Sus scrofa serine--tRNA ligase (SARS2) [F1RI32]

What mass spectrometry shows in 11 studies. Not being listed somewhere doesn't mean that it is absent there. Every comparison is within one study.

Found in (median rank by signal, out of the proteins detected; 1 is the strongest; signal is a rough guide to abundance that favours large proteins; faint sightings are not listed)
- heart left ventricle  #1300 of 3500 (1 study)
- kidney  #1600 of 3300 (1 study)
- anterior pituitary cells  #2300 of 6400 (1 study)
- granulosa cells  #1900 of 3700 (2 studies, 1100 to 2700)
- jejunum  #1900 of 3500 (1 study)
- pancreatic ductal organoids  #3600 of 8300 (1 study)
- liver  #3000 of 5600 (1 study)
- cerebral cortex  #3000 of 4600 (1 study)
- caudate nucleus  #3500 of 5100 (1 study)
- pancreas  #3900 of 6500 (2 studies, 3800 to 4000)